Mus musculus Tchp Trichoplein keratin filament-binding protein [Q3TVW5]

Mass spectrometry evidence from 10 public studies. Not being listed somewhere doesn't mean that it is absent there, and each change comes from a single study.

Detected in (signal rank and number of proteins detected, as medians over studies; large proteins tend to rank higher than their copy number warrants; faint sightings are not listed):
forebrain: no. 4300 of 7600 (1 study)
CD4+ T cells: no. 4800 of 7100 (1 study)
striatum: no. 5600 of 8800 (1 study)
kidney: no. 6400 of 11000 (1 study)
liver: no. 7400 of 11000 (1 study)

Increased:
splenic follicular B cells from mice, sorted and activated in culture with anti-IgM and IL-4 for 24 h | Myc knockout vs control | 5-fold (n=3)
sorted male germ cells from mouse testis | early pachytene vs zygotene spermatocytes | 3.5-fold (n=3)

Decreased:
primary B cells from mouse lymph nodes | activated vs naive | quantified only in Naive (n=3)
B cells purified from lymph nodes of adult C57BL/6 mice | anti-CD40 (40 h) vs naive | quantified only in naive (n=3)
B cells purified from lymph nodes of adult C57BL/6 mice | anti-CD40 + IL-4 (40 h) vs naive | quantified only in naive (n=3)
B cells purified from lymph nodes of adult C57BL/6 mice | anti-IgM (40 h) vs naive | quantified only in naive (n=3)
B cells purified from lymph nodes of adult C57BL/6 mice | anti-IgM + anti-CD40 (40 h) vs naive | quantified only in naive (n=3); this study has 2 more such comparisons
CD8+ T cells from wild-type mice | CD3/CD28 stimulation for 48 h vs not stimulated, Foxk1 knockout | quantified only in KO unstimulated (n=4)
EpCAM+ colonic epithelial cells sorted from distal colon of C57BL/6 mice | wild-type C. rodentium-attached cells (6 dpi) vs uninfected | 1.6-fold (n=3)
EpCAM+ colonic epithelial cells sorted from distal colon of C57BL/6 mice | CRM12 C. rodentium-attached cells (6 dpi) vs uninfected | 1.5-fold (n=3)
lung of adult C57BL/6J mice | bleomycin (21 days) vs PBS, in wild type | 1.3-fold (n=3)
sorted male germ cells from mouse testis | zygotene vs leptotene spermatocytes | 2.1-fold (n=3)
sorted male germ cells from mouse testis | early diplotene vs late pachytene spermatocytes | 2-fold (n=3)

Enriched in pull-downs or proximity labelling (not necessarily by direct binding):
biotinylated proteins captured from hippocampal CA1 pyramidal neurons of mice | PSD95 intrabody-TurboID vs control TurboID, wild-type mice, 1 month | quantified only in WT 1m PSD95 (n=4)
biotinylated proteins captured from hippocampal CA1 pyramidal neurons of mice | PSD95 intrabody-TurboID vs control TurboID, wild-type mice, 6 months | quantified only in WT 6m PSD95 (n=4)
biotinylated proteins captured from hippocampal CA1 pyramidal neurons of mice | PSD95 intrabody-TurboID vs control TurboID, AppNL-G-F mice, 6 months | quantified only in APP 6m PSD95 (n=4)